## PE 22:5_20:4

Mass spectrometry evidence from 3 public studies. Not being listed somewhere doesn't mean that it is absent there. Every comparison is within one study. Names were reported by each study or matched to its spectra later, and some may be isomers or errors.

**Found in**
• MIA PaCa-2 cells (Homo sapiens) | 1 study
• bone marrow-derived macrophages (Mus musculus) | 1 study
• optic tectum (Xenopus laevis) | 1 study

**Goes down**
• LPS plus IFNγ vs untreated, in bone marrow-derived macrophages from mice: 2.4-fold (n=4)